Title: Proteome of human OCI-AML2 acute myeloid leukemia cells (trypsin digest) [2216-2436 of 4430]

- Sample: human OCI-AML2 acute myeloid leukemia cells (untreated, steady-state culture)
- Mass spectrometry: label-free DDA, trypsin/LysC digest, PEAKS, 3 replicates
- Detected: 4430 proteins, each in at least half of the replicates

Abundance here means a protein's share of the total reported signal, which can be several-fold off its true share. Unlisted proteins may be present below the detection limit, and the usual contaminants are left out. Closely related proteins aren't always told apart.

symbol	protein_id	description	amount (ppm)
RPTOR	Q8N122	Regulatory-associated protein of mTOR	25
ZNF318	Q5VUA4	Zinc finger protein 318	25
ACSF2	Q96CM8	Medium-chain acyl-CoA ligase ACSF2, mitochondrial	25
TP53BP1	Q12888	TP53-binding protein 1	25
MRPS33	Q9Y291	Small ribosomal subunit protein mS33	25
CHAF1A	Q13111	Chromatin assembly factor 1 subunit A	25
RAB8B	Q92930	Ras-related protein Rab-8B	25
PRPS2	P11908	Ribose-phosphate pyrophosphokinase 2	25
DNAJB12	Q9NXW2	DnaJ homolog subfamily B member 12	25
MALT1	Q9UDY8	Mucosa-associated lymphoid tissue lymphoma translocation protein 1	25
NDUFA2	O43678	NADH dehydrogenase [ubiquinone] 1 alpha subcomplex subunit 2	25
CZIB	Q9NWV4	CXXC motif containing zinc binding protein	25
IRGQ	Q8WZA9	Immunity-related GTPase family Q protein	25
HSH2D	Q96JZ2	Hematopoietic SH2 domain-containing protein	25
SENP6	Q9GZR1	Sentrin-specific protease 6	25
FLI1	Q01543	Friend leukemia integration 1 transcription factor	25
DYSF	O75923	Dysferlin	25
APBB1	O00213	Amyloid beta precursor protein binding family B member 1	25
DHX8	Q14562	ATP-dependent RNA helicase DHX8	25
PEF1	Q9UBV8	Peflin	25
LSG1	Q9H089	Large subunit GTPase 1 homolog	25
POLDIP2	Q9Y2S7	Polymerase delta-interacting protein 2	25
KIF2C	Q99661	Kinesin-like protein KIF2C	25
DDX52	Q9Y2R4	Probable ATP-dependent RNA helicase DDX52	25
CORO7	P57737	Coronin-7	25
RAP2B	P61225	Ras-related protein Rap-2b	25
PAG1	Q9NWQ8	Phosphoprotein associated with glycosphingolipid-enriched microdomains 1	25
CD33	P20138	Myeloid cell surface antigen CD33	25
ARPP19	P56211	cAMP-regulated phosphoprotein 19	25
OARD1	Q9Y530	ADP-ribose glycohydrolase OARD1	25
FLOT1	O75955	Flotillin-1	25
PSME3IP1	Q9GZU8	PSME3-interacting protein	25
KIF4A	O95239	Chromosome-associated kinesin KIF4A	25
HIP1R	O75146	Huntingtin-interacting protein 1-related protein	25
USP36	Q9P275	Ubiquitin carboxyl-terminal hydrolase 36	25
MRPS14	O60783	Small ribosomal subunit protein uS14m	25
PAXX	Q9BUH6	Protein PAXX	25
ADGRE5	P48960	Adhesion G protein-coupled receptor E5	25
CAMKK2	Q96RR4	Calcium/calmodulin-dependent protein kinase kinase 2	25
UBA5	Q9GZZ9	Ubiquitin-like modifier-activating enzyme 5	25
NOP53	Q9NZM5	Ribosome biogenesis protein NOP53	25
CHURC1	Q8WUH1	Protein Churchill	25
CUL5	Q93034	Cullin-5	25
METAP2	P50579	Methionine aminopeptidase 2	25
ZMPSTE24	O75844	CAAX prenyl protease 1 homolog	25
RAD18	Q9NS91	E3 ubiquitin-protein ligase RAD18	25
NRDE2	Q9H7Z3	Nuclear exosome regulator NRDE2	25
CHAF1B	Q13112	Chromatin assembly factor 1 subunit B	24
RNF113A	O15541	E3 ubiquitin-protein ligase RNF113A	24
ERCC2	P18074	General transcription and DNA repair factor IIH helicase subunit XPD	24
MRPL15	Q9P015	Large ribosomal subunit protein uL15m	24
DDX49	Q9Y6V7	Probable ATP-dependent RNA helicase DDX49	24
EMD	P50402	Emerin	24
CD81	P60033	CD81 antigen	24
SEH1L	Q96EE3	Nucleoporin SEH1	24
CLCN7	P51798	H(+)/Cl(-) exchange transporter 7	24
LEMD3	Q9Y2U8	Inner nuclear membrane protein Man1	24
GGA2	Q9UJY4	ADP-ribosylation factor-binding protein GGA2	24
KIF22	Q14807	Kinesin-like protein KIF22	24
ZNF516	Q92618	Zinc finger protein 516	24
SMARCB1	Q12824	SWI/SNF-related matrix-associated actin-dependent regulator of chromatin subfamily B member 1	24
NAPG	Q99747	Gamma-soluble NSF attachment protein	24
NEK7	Q8TDX7	Serine/threonine-protein kinase Nek7	24
EDF1	O60869	Endothelial differentiation-related factor 1	24
CYP2S1	Q96SQ9	Cytochrome P450 2S1	24
VPS13A	Q96RL7	Intermembrane lipid transfer protein VPS13A	24
SNAPIN	O95295	SNARE-associated protein Snapin	24
CDK5	Q00535	Cyclin-dependent kinase 5	24
SCAMP3	O14828	Secretory carrier-associated membrane protein 3	24
ELAC2	Q9BQ52	Zinc phosphodiesterase ELAC protein 2	24
ACAA1	P09110	3-ketoacyl-CoA thiolase, peroxisomal	24
SARS2	Q9NP81	Serine--tRNA ligase, mitochondrial	24
ACSL1	P33121	Long-chain-fatty-acid--CoA ligase 1	24
MRPL24	Q96A35	Large ribosomal subunit protein uL24m	24
TPX2	Q9ULW0	Targeting protein for Xklp2	24
NGDN	Q8NEJ9	Neuroguidin	24
EMILIN1	Q9Y6C2	EMILIN-1	24
COPS8	Q99627	COP9 signalosome complex subunit 8	24
SPTBN1	Q01082	Spectrin beta chain, non-erythrocytic 1	24
SFXN3	Q9BWM7	Sideroflexin-3	24
UBXN4	Q92575	UBX domain-containing protein 4	24
CEACAM6	P40199	Cell adhesion molecule CEACAM6	24
INTS7	Q9NVH2	Integrator complex subunit 7	24
MRPS2	Q9Y399	Small ribosomal subunit protein uS2m	24
TEX10	Q9NXF1	Testis-expressed protein 10	24
UTP3	Q9NQZ2	Something about silencing protein 10	24
NUDT16L1	Q9BRJ7	Tudor-interacting repair regulator protein	24
GPX4	P36969	Phospholipid hydroperoxide glutathione peroxidase GPX4	24
TRAPPC11	Q7Z392	Trafficking protein particle complex subunit 11	24
RREB1	Q92766	Ras-responsive element-binding protein 1	23
LLPH	Q9BRT6	Protein LLP homolog	23
PPP4R1	Q8TF05	Serine/threonine-protein phosphatase 4 regulatory subunit 1	23
NCAPD3	P42695	Condensin-2 complex subunit D3	23
SNTB1	Q13884	Beta-1-syntrophin	23
MRPL45	Q9BRJ2	Large ribosomal subunit protein mL45	23
SYTL1	Q8IYJ3	Synaptotagmin-like protein 1	23
NDUFA12	Q9UI09	NADH dehydrogenase [ubiquinone] 1 alpha subcomplex subunit 12	23
CIAO1	O76071	Probable cytosolic iron-sulfur protein assembly protein CIAO1	23
SUGP2	Q8IX01	SURP and G-patch domain-containing protein 2	23
THUMPD3	Q9BV44	tRNA (guanine(6)-N(2))-methyltransferase THUMP3	23
WASHC5	Q12768	WASH complex subunit 5	23
DHRS7	Q9Y394	Dehydrogenase/reductase SDR family member 7	23
NUP43	Q8NFH3	Nucleoporin Nup43	23
AGA	P20933	N(4)-(beta-N-acetylglucosaminyl)-L-asparaginase	23
PINX1	Q96BK5	PIN2/TERF1-interacting telomerase inhibitor 1	23
GINS4	Q9BRT9	DNA replication complex GINS protein SLD5	23
MRPL50	Q8N5N7	Large ribosomal subunit protein mL50	23
NFKB1	P19838	Nuclear factor NF-kappa-B p105 subunit	23
SLC43A3	Q8NBI5	Equilibrative nucleobase transporter 1	23
LGALS9	O00182	Galectin-9	23
NRBP1	Q9UHY1	Nuclear receptor-binding protein	23
KRR1	Q13601	KRR1 small subunit processome component homolog	23
MAP4K1	Q92918	Mitogen-activated protein kinase kinase kinase kinase 1	23
SLC25A12	O75746	Electrogenic aspartate/glutamate antiporter SLC25A12, mitochondrial	23
DNAJC17	Q9NVM6	DnaJ homolog subfamily C member 17	23
ACAP1	Q15027	Arf-GAP with coiled-coil, ANK repeat and PH domain-containing protein 1	23
RPRD1A	Q96P16	Regulation of nuclear pre-mRNA domain-containing protein 1A	23
GSK3B	P49841	Glycogen synthase kinase-3 beta	23
USP11	P51784	Ubiquitin carboxyl-terminal hydrolase 11	23
PPP1R18	Q6NYC8	Phostensin	23
PEX19	P40855	Peroxisomal biogenesis factor 19	23
VAC14	Q08AM6	Protein VAC14 homolog	23
CENPB	P07199	Major centromere autoantigen B	23
MRPS18B	Q9Y676	Small ribosomal subunit protein mS40	23
MRPS10	P82664	Small ribosomal subunit protein uS10m	23
AAMP	Q13685	Angio-associated migratory cell protein	23
ADAM10	O14672	Disintegrin and metalloproteinase domain-containing protein 10	23
SEPTIN8	Q92599	Septin-8	23
TOR1B	O14657	Torsin-1B	23
LTV1	Q96GA3	Protein LTV1 homolog	23
TARBP1	Q13395	tRNA (guanosine(18)-2'-O)-methyltransferase TARBP1	22
VTI1B	Q9UEU0	Vesicle transport through interaction with t-SNAREs homolog 1B	22
DNTTIP1	Q9H147	Deoxynucleotidyltransferase terminal-interacting protein 1	22
FASTKD5	Q7L8L6	FAST kinase domain-containing protein 5, mitochondrial	22
COPS6	Q7L5N1	COP9 signalosome complex subunit 6	22
TELO2	Q9Y4R8	Telomere length regulation protein TEL2 homolog	22
TRMT5	Q32P41	tRNA (guanine(37)-N(1))-methyltransferase	22
ADO	Q96SZ5	2-aminoethanethiol dioxygenase	22
ARIH2	O95376	E3 ubiquitin-protein ligase ARIH2	22
IPO11	Q9UI26	Importin-11	22
MRE11	P49959	Double-strand break repair protein MRE11	22
MORC3	Q14149	MORC family CW-type zinc finger protein 3	22
ALDH1L2	Q3SY69	Mitochondrial 10-formyltetrahydrofolate dehydrogenase	22
TAF4	O00268	Transcription initiation factor TFIID subunit 4	22
HGS	O14964	Hepatocyte growth factor-regulated tyrosine kinase substrate	22
NDUFAB1	O14561	Acyl carrier protein, mitochondrial	22
BCKDHB	P21953	2-oxoisovalerate dehydrogenase subunit beta, mitochondrial	22
NAA25	Q14CX7	N-alpha-acetyltransferase 25, NatB auxiliary subunit	22
SEC24A	O95486	Protein transport protein Sec24A	22
RCN1	Q15293	Reticulocalbin-1	22
SNAP29	O95721	Synaptosomal-associated protein 29	22
GCA	P28676	Grancalcin	22
PUF60	Q9UHX1	Poly(U)-binding-splicing factor PUF60	22
DAXX	Q9UER7	Death domain-associated protein 6	22
DHX16	O60231	Pre-mRNA-splicing factor ATP-dependent RNA helicase DHX16	22
BPNT2	Q9NX62	Golgi-resident adenosine 3',5'-bisphosphate 3'-phosphatase	22
MIEF1	Q9NQG6	Mitochondrial dynamics protein MIEF1	22
DCXR	Q7Z4W1	L-xylulose reductase	22
CARHSP1	Q9Y2V2	Calcium-regulated heat-stable protein 1	22
CSTF1	Q05048	Cleavage stimulation factor subunit 1	22
FXR2	P51116	RNA-binding protein FXR2	22
WWP2	O00308	NEDD4-like E3 ubiquitin-protein ligase WWP2	22
IL18	Q14116	Interleukin-18	22
HSP90AA5P	Q58FG0	Putative heat shock protein HSP 90-alpha A5	22
TNPO1	Q92973	Transportin-1	22
TOR1A	O14656	Torsin-1A	22
TYMP	P19971	Thymidine phosphorylase	22
VTA1	Q9NP79	Vacuolar protein sorting-associated protein VTA1 homolog	22
MRPL38	Q96DV4	Large ribosomal subunit protein mL38	22
COMMD3	Q9UBI1	COMM domain-containing protein 3	21
EFL1	Q7Z2Z2	Elongation factor-like GTPase 1	21
ERCC6L	Q2NKX8	DNA excision repair protein ERCC-6-like	21
PGP	A6NDG6	Glycerol-3-phosphate phosphatase	21
ANXA7	P20073	Annexin A7	21
MLLT1	Q03111	Protein ENL	21
DIDO1	Q9BTC0	Death-inducer obliterator 1	21
PSMG2	Q969U7	Proteasome assembly chaperone 2	21
DPP9	Q86TI2	Dipeptidyl peptidase 9	21
DBT	P11182	Lipoamide acyltransferase component of branched-chain alpha-keto acid dehydrogenase complex, mitochondrial	21
GMPPA	Q96IJ6	Mannose-1-phosphate guanylyltransferase regulatory subunit alpha	21
MRPL13	Q9BYD1	Large ribosomal subunit protein uL13m	21
KAT7	O95251	Histone acetyltransferase KAT7	21
TOE1	Q96GM8	Target of EGR1 protein 1	21
ZNF706	Q9Y5V0	Zinc finger protein 706	21
KMT2D	O14686	Histone-lysine N-methyltransferase 2D	21
SYF2	O95926	Pre-mRNA-splicing factor SYF2	21
DNAJA1	P31689	DnaJ homolog subfamily A member 1	21
CCDC88A	Q3V6T2	Girdin	21
ADA	P00813	Adenosine deaminase	21
AGL	P35573	Glycogen debranching enzyme	21
SLC25A11	Q02978	Mitochondrial 2-oxoglutarate/malate carrier protein	21
DHCR24	Q15392	Delta(24)-sterol reductase	21
NUP58	Q9BVL2	Nucleoporin p58/p45	21
PABPC4	Q13310	Polyadenylate-binding protein 4	21
THOC7	Q6I9Y2	THO complex subunit 7	21
INTS4	Q96HW7	Integrator complex subunit 4	21
ZC3H7A	Q8IWR0	Zinc finger CCCH domain-containing protein 7A	21
ADAR	P55265	Double-stranded RNA-specific adenosine deaminase	21
TRIM16	O95361	Tripartite motif-containing protein 16	21
SLC5A6	Q9Y289	Sodium-dependent multivitamin transporter	21
SAR1B	Q9Y6B6	Small COPII coat GTPase SAR1B	21
MRPS12	O15235	Small ribosomal subunit protein uS12m	21
CERS2	Q96G23	Ceramide synthase 2	21
EIF1AX	P47813	Eukaryotic translation initiation factor 1A, X-chromosomal	21
CTSA	P10619	Lysosomal protective protein	21
MFSD1	Q9H3U5	Lysosomal dipeptide transporter MFSD1	21
AVL9	Q8NBF6	Late secretory pathway protein AVL9 homolog	21
AGO2	Q9UKV8	Protein argonaute-2	21
PTPN12	Q05209	Tyrosine-protein phosphatase non-receptor type 12	21
MED4	Q9NPJ6	Mediator of RNA polymerase II transcription subunit 4	21
WDR6	Q9NNW5	tRNA (34-2'-O)-methyltransferase regulator WDR6	21
COQ7	Q99807	NADPH-dependent 3-demethoxyubiquinone 3-hydroxylase, mitochondrial	21
TAF10	Q12962	Transcription initiation factor TFIID subunit 10	21
RAB29	O14966	Ras-related protein Rab-7L1	21
DUS2	Q9NX74	tRNA-dihydrouridine(20) synthase [NAD(P)+]-like	20
HEXA	P06865	Beta-hexosaminidase subunit alpha	20
STAMBP	O95630	STAM-binding protein	20
NDC80	O14777	Kinetochore protein NDC80 homolog	20
ZNF24	P17028	Zinc finger protein 24	20
CBLL1	Q75N03	E3 ubiquitin-protein ligase Hakai	20
SLAIN2	Q9P270	SLAIN motif-containing protein 2	20